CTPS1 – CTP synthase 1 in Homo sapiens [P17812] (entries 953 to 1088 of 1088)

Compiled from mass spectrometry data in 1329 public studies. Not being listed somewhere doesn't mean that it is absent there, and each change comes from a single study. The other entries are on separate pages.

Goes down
• differentiation day 2 (48 h) vs proliferating myoblasts (day -1) [immortalized human KM155C25 skeletal muscle satellite cells]: 1.5x (n=3)
• differentiation day 3 (72 h) vs proliferating myoblasts (day -1) [immortalized human KM155C25 skeletal muscle satellite cells]: 1.7x (n=3)
• differentiation day 4 (96 h) vs proliferating myoblasts (day -1) [immortalized human KM155C25 skeletal muscle satellite cells]: 1.7x (n=3)
• M1 macrophages vs monocytes [monocyte-derived myeloid cells from healthy human blood donors vs monocytes from healthy human blood donors]: 1.9x (n=3)
• palbociclib (7 days) vs DMSO, in serum-containing medium [human MDA-MB-231 breast cancer cells]: 1.6x (n=2)
• palbociclib (7 days) vs DMSO, serum-free medium for the last 24 h [human MDA-MB-231 breast cancer cells]: 1.3x (n=3)
• Plasmax vs DMEM culture medium [human MDA-MB-231BR breast cancer cells]: quantified only in DMEM (n=3)
• CAF-induced MDSC vs immature dendritic cells [monocyte-derived myeloid cells from healthy human blood donors]: 2x (n=3)
• day 10 vs day 1 of differentiation, with IGF1 [primary human myotubes differentiated in culture from skeletal muscle myoblasts in serum-free medium]: 1.5x (n=4)
• 5 uM brequinar (24 h) vs DMSO [human PaTu-8902 pancreatic cancer cells]: 1.5x (n=3)
• 500 nM brequinar (7 days) vs DMSO [human PaTu-8902 pancreatic cancer cells]: 1.8x (n=3)
• 5 uM brequinar (7 days) vs DMSO [human PaTu-8902 pancreatic cancer cells]: 1.8x (n=3)
• 5 uM brequinar (24 h) vs DMSO [human PaTu-8988T pancreatic cancer cells]: 1.4x (n=3)
• erythrocytes vs circulating reticulocytes [human erythrocytes isolated from peripheral blood vs human circulating reticulocytes isolated from peripheral blood]: 4.7x (n=4)
• day 3 vs day 0 of neuronal induction, 2D culture [human ReNcell neural stem cells differentiated into neurons]: 1.6x (n=2)
• day 8 vs day 0 of neuronal induction, 2D culture [human ReNcell neural stem cells differentiated into neurons]: 1.9x (n=2)
• day 18 vs day 0 of neuronal induction, 2D culture [human ReNcell neural stem cells differentiated into neurons]: 2x (n=2)
• day 18 vs day 0 of neuronal induction, 3D culture [human ReNcell neural stem cells differentiated into neurons]: 1.5x (n=2)
• differentiated vs undifferentiated, wild type [human SH-SY5Y neuroblastoma cells]: 1.6x (n=3)
• retinoic acid in 10% FBS for 6 days vs undifferentiated [human SH-SY5Y neuroblastoma cells]: 2x (n=3)
• retinoic acid then retinoic acid plus TPA in 10% FBS for 6 days vs undifferentiated [human SH-SY5Y neuroblastoma cells]: 1.8x (n=3)
• retinoic acid in 3% FBS for 6 days vs undifferentiated [human SH-SY5Y neuroblastoma cells]: 1.6x (n=3)
• differentiation for 10 days vs undifferentiated, wild type [human SH-SY5Y neuroblastoma cells]: 1.8x (n=3)
• FB23-2 (8 µM, 24 h) vs DMSO [patient-derived SU-DIPGXIII diffuse midline glioma cells]: 1.7x (n=3)
• oxaliplatin vs untreated, both with scramble siRNA [human SW620 colorectal cancer cells]: 3.2x (n=3)
• oxaliplatin vs untreated, both with OGT knockdown [human SW620 colorectal cancer cells]: 3.7x (n=3)
• hypospermatogenesis vs obstructive azoospermia with normal spermatogenesis [formalin-fixed paraffin-embedded testis biopsies from men with azoospermia]: 2.1x (n=9)
• Sertoli cell only syndrome vs obstructive azoospermia with normal spermatogenesis [formalin-fixed paraffin-embedded testis biopsies from men with azoospermia]: 4.6x (n=9)
• PMA-differentiated M0 macrophages vs undifferentiated THP-1 monocytes [PMA-differentiated human THP-1 macrophages vs human THP-1 cells]: 2.6x (n=3)
• U266 EVs vs MM.1s EVs [extracellular vesicles from human U266 multiple myeloma cells vs extracellular vesicles from human MM.1s multiple myeloma cells]: 1.8x (n=3)
• H2O2 (60 min) vs untreated [chromatin fraction of human U2OS cells]: 2.2x (n=4)
• TA shRNA knockdown vs no knockdown, both with doxycycline for 9 days [human WaGa Merkel cell carcinoma cells]: 1.8x (n=3)
• TA shRNA knockdown vs wild type (10 days) [human WaGa Merkel cell carcinoma cells]: 1.9x (n=3)

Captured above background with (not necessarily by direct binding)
• HA-calnexin pull-down vs HA tag alone, mock-infected [anti-HA pull-downs from human A549 cells constitutively expressing HA-tagged proteins]: 3.3x (n=4)
• Sid bait pull-down vs resin without bait, untreated cells [Sid-bait resin pull-downs from human cultured cells]: quantified only in untreated, Sid (n=3)
• anti-Protrudin immunoprecipitation vs no-antibody control [immunoprecipitates from DSP-crosslinked human HCT116 cells]: 9.1x (n=3)
• wild-type iRhom2-3xHA pull-down vs GFP control [anti-HA immunoprecipitates from human HEK293 cells stably expressing GFP or HA-tagged mouse iRhom2]: 4.9x (n=3)
• BirA*-FLAG-HDLBP induced (doxycycline) vs uninduced, both with biotin [streptavidin pull-downs of biotinylated proteins from human HEK293 Flp-In T-REx cells carrying BirA*-FLAG-HDLBP]: 2x (n=2)
• SH-SZT2 pull-down (starved) vs SH-GFP pull-down [anti-Strep pull-downs from human HEK293 Flp-In T-REx cells inducibly expressing SH-tagged bait]: 13x (n=6)
• 10 µM P4:30 probe vs DMSO without probe [streptavidin pull-downs of probe-labeled proteins from HEK293 cell lysate]: 2.4x (n=4, technical repeats)
• APEX2-ULK1 vs APEX2 alone, both with non-targeting siRNA [APEX2 proximity-labelling streptavidin pull-downs from human HEK293 Flp-In T-REx cells]: 3.9x (n=3)
• APEX2-ULK1 vs APEX2 alone, both with FIP200 siRNA [APEX2 proximity-labelling streptavidin pull-downs from human HEK293 Flp-In T-REx cells]: 2.5x (n=3)
• BmTyr with Cu labeling vs untransfected [human HEK293T cells, nucleus proximity-labeling samples]: quantified only in BmTyr Cu (n=3)
• FLAG-SCRIB pull-down vs control pull-down [anti-FLAG pull-downs from human HEK293T cells]: 12x (n=9)
• anti-FLAG pull-down of 3xFLAG-RIPK2 vs IgG control pull-down [immunoprecipitates from RIPK2-knockout human HEK293T cells transfected with RIPK2 constructs]: quantified only in RIPK2-FLAG (n=4)
• anti-FLAG pull-down of cytoplasmic (NES) 3xFLAG-RIPK2 vs IgG control pull-down [immunoprecipitates from RIPK2-knockout human HEK293T cells transfected with RIPK2 constructs]: quantified only in NES RIPK2-FLAG (n=4)
• FLAG-GABARAPL1 pull-down vs control [anti-FLAG pull-downs from human HEK293T cells]: 7.6x (n=2)
• APEX2-SEC12 vs APEX2 alone, in parental cells [human 293T cells expressing APEX2 alone or APEX2-tagged ER exit site components]: 2.2x (n=4)
• APEX2-SEC12 vs APEX2 alone, in TECPR2 mutant cells [human 293T cells expressing APEX2 alone or APEX2-tagged ER exit site components]: 2.5x (n=4)
• APEX2-SEC16A vs APEX2 alone, in TECPR2 mutant cells [human 293T cells expressing APEX2 alone or APEX2-tagged ER exit site components]: 2.7x (n=4)
• APEX2-SEC23B vs APEX2 alone, in TECPR2 mutant cells [human 293T cells expressing APEX2 alone or APEX2-tagged ER exit site components]: 2.2x (n=4); this study has 2 more such comparisons
• HA-NS1 (F103/M106, G184) pull-down vs untransfected control [anti-HA pull-downs from human HEK293T cells]: 6.4x (n=4)
• AIFM1-HA pull-down vs mock [anti-HA pull-downs from human HEK293T AIFM1 knockout cells]: 4.3x (n=4)
• AKAP2 pull-down vs empty vector pull-down [Strep-Tactin pull-downs from human HEK293T cells]: 6.8x (n=3)
• probe 5a (2 µM, 1 h) vs DMSO [probe-labelled proteins enriched by NeutrAvidin pull-down from human Jurkat cells]: 2.1x (n=3)
• probe 5b (2 µM, 1 h) vs DMSO [probe-labelled proteins enriched by NeutrAvidin pull-down from human Jurkat cells]: 3.2x (n=3)
• GFP-LC3B pull-down vs GFP-3xFLAG alone [anti-GFP pull-downs from human MCF-7 cells expressing doxycycline-induced GFP-tagged proteins]: quantified only in LC3B (n=4)
• DDR1 pY484 phosphopeptide pull-down vs blocked beads [pull-downs from a mixed lysate of human Jurkat, MCF-7, MV4-11 and SK-N-BE2 cells]: 2.4x (n=14, technical repeats)
• HA-FLAG-CCNF pull-down vs HA-FLAG-TBC1D7 pull-down [anti-HA pull-downs from human SH-SY5Y cells stably expressing HA-FLAG-tagged proteins]: 8.6x (n=3)
• probe PP-2 vs parent compound without probe [biotin-neutravidin enrichments of photo-crosslinked, clicked proteins from human SJSA-1 osteosarcoma cells]: quantified only in probe (n=4)
• YFP-PML pull-down vs wild-type control pull-down, both untreated [anti-GFP nanobody pull-downs from nuclear extracts of human U2OS cells]: 3.1x (n=4)
• YFP-PML pull-down vs wild-type control pull-down, both treated with 1 uM arsenic for 2 h [anti-GFP nanobody pull-downs from nuclear extracts of human U2OS cells]: 4.3x (n=4)
• anti-SUMO2/3 IP vs control IgG IP, in wild-type cells [immunoprecipitates from human U2OS cells]: 2x (n=3)
• anti-SUMO2/3 IP vs control IgG IP, in SENP3 knockout cells [immunoprecipitates from human U2OS cells]: 2.2x (n=3)
• GFP-VPS4a pull-down vs GFP control pull-down [anti-GFP pull-downs from human U2OS cells]: 6.6x (n=3)
• APEX2-ULK1 wild type vs APEX2 alone, both tethered to mitochondria [APEX2 proximity-labelling streptavidin pull-downs from human U2OS Flp-In T-REx cells expressing mitochondria-anchored FRB-FIS1]: 4x (n=3)

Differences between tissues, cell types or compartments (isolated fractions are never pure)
• embryonal carcinoma cells vs foreskin fibroblasts [Homo sapiens]: 1.6x higher (n=3)
• anion exchange early peak vs protein extract [guanidine-HCl extracts of thoracic aortic aneurysm tissue from patients]: 2.5x higher (n=3)
• heparin cation exchange peak vs protein extract [guanidine-HCl extracts of thoracic aortic aneurysm tissue from patients]: 3.5x lower (n=4)
• nucleus vs cytosol, resting cells [Homo sapiens CD4+ T cells]: 5.5x lower (n=3)
• membrane/organelle fraction vs cytosol, resting cells [Homo sapiens CD4+ T cells]: 3.9x lower (n=3)
• isolated cerebral vessels vs bulk cortical tissue [cortical brain tissue of healthy adult humans]: 4.3x lower (n=4)
• nucleus vs cytoplasm in mock-infected cells [Homo sapiens cultured cells]: 2.7x lower (n=4)
• supermeres vs extracellular vesicle pellet, 2D culture [conditioned medium of human DiFi colorectal cancer cells]: 5.8x lower (n=3)
• exomeres vs extracellular vesicle pellet, 3D culture [conditioned medium of human DiFi colorectal cancer cells]: 6.5x lower (n=3)
• supermeres vs extracellular vesicle pellet, 3D culture [conditioned medium of human DiFi colorectal cancer cells]: quantified only in EV pellet 3D (n=3)
• nuclear vs cytoplasmic fraction, mock-infected [Homo sapiens foreskin fibroblasts]: 3.7x lower (n=3)
• HCT116 vs HCT15 cells, both with BSA vehicle [Homo sapiens]: 1.5x lower (n=6)
• nuclear fraction vs cytoplasmic fraction [Homo sapiens HEK293F cells]: 13x lower (n=4)
• microsomes vs cell lysate [human HEK293T cells expressing cleavable epitope-tagged REEP5]: 1.6x lower (n=3)
• microsomes vs cell lysate [human HEK293T cells expressing cleavable epitope-tagged SEC61b]: 1.7x lower (n=3)
• hepatic stellate cells vs hepatocytes [Homo sapiens]: 83x higher (n=3)
• HepG2 cells vs PH5CH hepatocytes [Homo sapiens]: 1.5x lower (n=3)
• HLE cells vs PH5CH hepatocytes [Homo sapiens]: 2.3x higher (n=3)
• Huh-7 Lunet hepatoma cells vs HEK293 cells [Homo sapiens]: 3.3x lower (n=4)
• HUVECs vs iPSCs [Homo sapiens]: 1.8x lower (n=3)
• neurites vs somata, wild-type ZNF804A [Homo sapiens iPSC-derived cortical neurons]: 1.6x higher (n=5)
• KURAMOCHI vs NIHOVCAR3 cells [Homo sapiens]: 1.6x higher (n=6)
• liver sinusoidal endothelial cells vs hepatocytes [Homo sapiens]: 65x higher (n=3)
• MCF-7 vs HEK293 cells [Homo sapiens]: 1.6x lower (n=3)
• MoVes vs small EVs [extracellular vesicles from human MDA-MB-231 breast cancer cells]: 2.1x lower (n=3)
• nucleus vs whole cell input [human neural stem cells]: 3.1x lower (n=4)
• nucleus vs cytosol [human neural stem cells]: 3.4x lower (n=4)
• ductal organoids vs exocrine tissue [Homo sapiens]: 5.1x higher (n=2)
• SCC-25 cells vs HSC-6 cells [Homo sapiens]: 1.6x lower (n=3)
• fast-twitch vs slow-twitch fibers, before training [Homo sapiens skeletal muscle fibers]: 1.6x lower (n=5)
• large extracellular vesicles vs cell lysate [human SW480 colorectal cancer cells]: 5.8x lower (n=3)
• small membrane-bound remnants vs cell lysate [human SW480 colorectal cancer cells]: 2.4x lower (n=3)
• small extracellular vesicles vs cell lysate [human SW620 colorectal cancer cells]: 3.4x lower (n=3)
• large extracellular vesicles vs cell lysate [human SW620 colorectal cancer cells]: 1.9x lower (n=3)
• small membrane-bound remnants vs cell lysate [human SW620 colorectal cancer cells]: 1.8x higher (n=3)
• fibroblast-like synoviocytes vs mesenchymal stromal cells [Homo sapiens]: 6.6x lower (n=5)

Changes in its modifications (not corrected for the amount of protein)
• K309 acetylation (P17812): HDAC3 knockout with catalytically inactive HDAC3 vs wild type [human HAP1 cells]: 1.3x lower (n=3)
• S562 phosphorylation (P17812): MRTX1257 (72 h) vs DMSO [human NCI-H358 lung cancer cells]: 1.6x lower (n=4)
• S562 phosphorylation (P17812): 10% serum (10 min) vs untreated [human HaCaT cells]: 3.1x higher (n=4)
• S562 phosphorylation (P17812): z-VAD-FMK added to carfilzomib vs carfilzomib alone [human MM.1S multiple myeloma cells]: 1.9x lower (n=3)
• S571 phosphorylation (P17812): monkeypox virus infection (12 h) vs mock [human foreskin fibroblast HFF-1 cells]: 2.3x lower (n=5)
• S571 phosphorylation (P17812): monkeypox virus infection (24 h) vs mock [human foreskin fibroblast HFF-1 cells]: 3x lower (n=5)
• S571 phosphorylation (P17812): cisplatin for 24 h vs untreated, V5-CT45 cells [human OVCAR5 ovarian cancer cells]: 2.1x higher (n=4)
• S571 phosphorylation (P17812): brigatinib (2.5 µM, 24 h) vs untreated [human OVCAR-8 ovarian cancer cells]: 2.6x lower (n=3)
• S571 phosphorylation (P17812): MRTX1257 (72 h) vs DMSO [human SW837 colorectal cancer cells]: 2.9x higher (n=4)
• S571 phosphorylation (P17812): 10 µM L41 (72 h) vs untreated [human U251 glioblastoma cells]: 4.3x lower (n=4)
• S573 phosphorylation (P17812): vvDD-IL2 vaccinia virus infection vs mock [human PANC-1 pancreatic carcinoma cells]: 2.5x lower (n=4)
• S574 phosphorylation (P17812): monkeypox virus infection (12 h) vs mock [human foreskin fibroblast HFF-1 cells]: 2.1x lower (n=5)
• S574 phosphorylation (P17812): activation for 6 h vs unstimulated [human Jurkat T cells]: 1.6x lower (n=3)
• S574 phosphorylation (P17812): kinase-dead DYRK1A(K188R)-SFB vs wild-type DYRK1A-SFB overexpression [human RPE-1 retinal pigment epithelial cells]: 1.5x higher (n=4)
• S574 phosphorylation (P17812): LB-100 (4 µM, 12 h) vs untreated [human SW-480 colorectal adenocarcinoma cells]: 2.3x lower (n=4)
• S575 phosphorylation (P17812): hypoxia and glucose deprivation vs normoxia and glucose-replete [human 5637 bladder cancer cells]: 2.6x higher (n=3)
• S575 phosphorylation (P17812): MRTX1257 (24 h) vs DMSO [human NCI-H358 lung cancer cells]: 1.8x lower (n=4)
• S575 phosphorylation (P17812): MRTX1257 (72 h) vs DMSO [human NCI-H358 lung cancer cells]: 1.9x lower (n=4)
• S575 phosphorylation (P17812): calcium ionophore-derived EVs (30 min) vs PBS [human HMEC-1 microvascular endothelial cells]: 1.6x higher (n=3)
• S575 phosphorylation (P17812): activation for 6 h vs unstimulated [human Jurkat T cells]: 1.9x lower (n=3)
• S575 phosphorylation (P17812): DYRK1B-SFB overexpression (doxycycline, 36 h) vs DYRK1B control line [human RPE1 epithelial cells]: 1.4x lower (n=2)
• S575 phosphorylation (P17812): DYRK1A(WT)-SFB overexpression vs parental [human RPE-1 retinal pigment epithelial cells]: 1.4x lower (n=4)
• S575 phosphorylation (P17812): kinase-dead DYRK1A(K188R)-SFB vs wild-type DYRK1A-SFB overexpression [human RPE-1 retinal pigment epithelial cells]: 1.6x higher (n=4)
• S575 phosphorylation (P17812): differentiated adipocytes (solvent) vs preadipocytes [differentiated human SGBS adipocytes at day 12 vs human SGBS preadipocytes]: 5.1x lower (n=4)
• S575 phosphorylation (P17812): hypoxia and glucose deprivation vs normoxia and glucose-replete [human T24 bladder cancer cells]: 3x higher (n=3)
• S578 phosphorylation (P17812): cisplatin for 24 h vs untreated, V5-CT45 cells [human OVCAR5 ovarian cancer cells]: 2.5x higher (n=4)
• S578 phosphorylation (P17812): DYRK1B-SFB overexpression (doxycycline, 36 h) vs DYRK1B control line [human RPE1 epithelial cells]: 1.9x lower (n=2)
• S587 phosphorylation (P17812): 30 min anti-IgM stimulation vs unstimulated, both with DMSO solvent [human BL-2 Burkitt lymphoma cells]: 1.4x higher (n=2)
• S587 phosphorylation (P17812): brigatinib (2.5 µM, 24 h) vs untreated [human OVCAR-8 ovarian cancer cells]: 2.2x lower (n=3)
• S587 phosphorylation (P17812): okadaic acid vs untreated [human retinal pigment epithelial cells]: 3.1x higher (n=3)
• S587 phosphorylation (P17812): lipid-tethered Siglec-9 glycopolypeptide vs vehicle, both with LPS for 5 min [CMAS knockout THP-1 macrophages stimulated with LPS]: 3.3x higher (n=3)
• S587 phosphorylation (P17812): TNF (15 min) vs untreated [human U937 cells (control clones)]: 7.6x higher (n=7)
• T566 and/or S568 phosphorylation (P17812): differentiated adipocytes (solvent) vs preadipocytes [differentiated human SGBS adipocytes at day 12 vs human SGBS preadipocytes]: 3.3x lower (n=4)
• T581 phosphorylation (P17812): okadaic acid vs untreated [human retinal pigment epithelial cells]: 1.4x lower (n=3)